== Peptidyl-prolyl cis-trans isomerase (5577568), Aedes aegypti ==

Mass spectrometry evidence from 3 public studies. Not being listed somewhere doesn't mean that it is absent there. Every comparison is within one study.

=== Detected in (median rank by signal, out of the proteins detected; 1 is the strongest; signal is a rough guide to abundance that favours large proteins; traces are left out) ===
- Aag-2 cells (Aedes aegypti with Chikungunya virus); no. 79 of 1300 (1 study)
- Aag-2 cells; no. 84 of 1400 (1 study)
- larva; no. 73 of 860 (1 study)
- embryo (Aedes aegypti with Wolbachia pipientis); no. 91 of 1000 (1 study)
- adult female; no. 100 of 450 (1 study)
- testis (Aedes aegypti with Wolbachia pipientis); no. 600 of 2400 (1 study)

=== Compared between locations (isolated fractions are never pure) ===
- Aedes aegypti | early embryo vs testis | 3.2x higher (n=3)